**Intracellular polar metabolites of human SUM159PT breast cancer cells exposed to GSK2194069**

SUM159PT is a claudin-low, triple-negative human breast cancer cell line. Cells were treated for 24 hours with 1 µM GSK2194069, which inhibits fatty acid synthase, the enzyme that assembles palmitate from acetyl-CoA and malonyl-CoA. Metabolites were extracted in cold methanol and measured by targeted HILIC mass spectrometry in positive ion mode.

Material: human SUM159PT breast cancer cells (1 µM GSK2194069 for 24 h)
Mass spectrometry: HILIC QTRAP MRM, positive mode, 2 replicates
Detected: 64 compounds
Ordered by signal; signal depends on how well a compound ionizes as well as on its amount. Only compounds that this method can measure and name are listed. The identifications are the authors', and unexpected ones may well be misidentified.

{"rank": 1, "molecule": "CAR 2:0", "detected in": "2/2"}
{"rank": 2, "molecule": "Pyroglutamic acid", "detected in": "2/2"}
{"rank": 3, "molecule": "Glutathione", "detected in": "2/2"}
{"rank": 4, "molecule": "Alanine", "detected in": "2/2"}
{"rank": 5, "molecule": "ATP", "detected in": "2/2"}
{"rank": 6, "molecule": "Leucine", "detected in": "2/2"}
{"rank": 7, "molecule": "Proline", "detected in": "2/2"}
{"rank": 8, "molecule": "4-Hydroxyproline", "detected in": "2/2"}
{"rank": 9, "molecule": "Isoleucine", "detected in": "2/2"}
{"rank": 10, "molecule": "Methionine", "detected in": "2/2"}
{"rank": 11, "molecule": "NAD+", "detected in": "2/2"}
{"rank": 12, "molecule": "Choline", "detected in": "2/2"}
{"rank": 13, "molecule": "Tyrosine", "detected in": "2/2"}
{"rank": 14, "molecule": "Carnitine", "detected in": "2/2"}
{"rank": 15, "molecule": "ADP", "detected in": "2/2"}
{"rank": 16, "molecule": "CAR 3:0", "detected in": "2/2"}
{"rank": 17, "molecule": "CAR 5:0", "detected in": "2/2"}
{"rank": 18, "molecule": "Glycine", "detected in": "2/2"}
{"rank": 19, "molecule": "Asparagine", "detected in": "2/2"}
{"rank": 20, "molecule": "Glutamine", "detected in": "2/2"}
{"rank": 21, "molecule": "Valine", "detected in": "2/2"}
{"rank": 22, "molecule": "Ornithine", "detected in": "2/2"}
{"rank": 23, "molecule": "Pantothenic acid", "detected in": "2/2"}
{"rank": 24, "molecule": "Threonine", "detected in": "2/2"}
{"rank": 25, "molecule": "GABA", "detected in": "2/2"}
{"rank": 26, "molecule": "Thiamine", "detected in": "2/2"}
{"rank": 27, "molecule": "Acetyl-CoA", "detected in": "2/2"}
{"rank": 28, "molecule": "Serine", "detected in": "2/2"}
{"rank": 29, "molecule": "Pyridoxine", "detected in": "2/2"}
{"rank": 30, "molecule": "Lysine", "detected in": "2/2"}
{"rank": 31, "molecule": "Histidine", "detected in": "1/2"}
{"rank": 32, "molecule": "beta-Alanine", "detected in": "2/2"}
{"rank": 33, "molecule": "NADH", "detected in": "2/2"}
{"rank": 34, "molecule": "Guanine", "detected in": "2/2"}
{"rank": 35, "molecule": "Nicotinamide", "detected in": "2/2"}
{"rank": 36, "molecule": "Malonyl-CoA", "detected in": "2/2"}
{"rank": 37, "molecule": "Biotin", "detected in": "2/2"}
{"rank": 38, "molecule": "Urea", "detected in": "2/2"}
{"rank": 39, "molecule": "Cytidine", "detected in": "2/2"}
{"rank": 40, "molecule": "Adenine", "detected in": "2/2"}
{"rank": 41, "molecule": "Inosine", "detected in": "2/2"}
{"rank": 42, "molecule": "Ethanolamine", "detected in": "2/2"}
{"rank": 43, "molecule": "Sarcosine", "detected in": "2/2"}
{"rank": 44, "molecule": "Citrulline", "detected in": "2/2"}
{"rank": 45, "molecule": "CAR 6:0", "detected in": "2/2"}
{"rank": 46, "molecule": "Folic acid", "detected in": "2/2"}
{"rank": 47, "molecule": "CAR 22:1", "detected in": "2/2"}
{"rank": 48, "molecule": "CAR 18:0", "detected in": "2/2"}
{"rank": 49, "molecule": "CAR 20:1", "detected in": "2/2"}
{"rank": 50, "molecule": "CAR 10:0", "detected in": "2/2"}
{"rank": 51, "molecule": "CAR 14:1", "detected in": "2/2"}
{"rank": 52, "molecule": "CAR 9:0", "detected in": "2/2"}
{"rank": 53, "molecule": "Thymidine", "detected in": "2/2"}
{"rank": 54, "molecule": "CAR 15:0", "detected in": "2/2"}
{"rank": 55, "molecule": "CAR 13:0", "detected in": "2/2"}
{"rank": 56, "molecule": "CAR 12:1", "detected in": "2/2"}
{"rank": 57, "molecule": "Myristoyl-CoA", "detected in": "2/2"}
{"rank": 58, "molecule": "CAR 11:0", "detected in": "2/2"}
{"rank": 59, "molecule": "CAR 12:0", "detected in": "2/2"}
{"rank": 60, "molecule": "CAR 17:0", "detected in": "2/2"}
{"rank": 61, "molecule": "CAR 17:1", "detected in": "2/2"}
{"rank": 62, "molecule": "Adenosylcobalamin", "detected in": "2/2"}
{"rank": 63, "molecule": "Formyl-CoA", "detected in": "2/2"}
{"rank": 64, "molecule": "Methylcobalamin", "detected in": "2/2"}

Acetylcarnitine gives the top signal, ahead of pyroglutamic acid and glutathione. Acetylcarnitine is formed from acetyl-CoA and carnitine, and acetyl-CoA is the starting substrate of fatty acid synthesis. Ranks across compounds are approximate because each metabolite ionizes differently.